**Apovitellenin-1 (P02659) in Gallus gallus**

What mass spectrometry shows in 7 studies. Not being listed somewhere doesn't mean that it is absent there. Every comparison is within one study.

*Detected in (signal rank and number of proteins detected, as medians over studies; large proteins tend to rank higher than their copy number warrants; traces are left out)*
* egg yolk [no. 12 of 58 (1 study)]
* midbrain [no. 140 of 5800 (1 study)]
* blood serum [no. 16 of 29 (1 study)]
* egg vitelline membrane [no. 35 of 120 (1 study)]
* upper beak epithelium [no. 210 of 1500 (1 study)]
* egg tooth [no. 320 of 1400 (1 study)]

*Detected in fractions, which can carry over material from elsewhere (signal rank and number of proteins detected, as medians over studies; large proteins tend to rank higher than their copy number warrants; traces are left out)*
* egg yolk, extracellular vesicles [no. 10 of 290 (2 studies, 7 to 12)]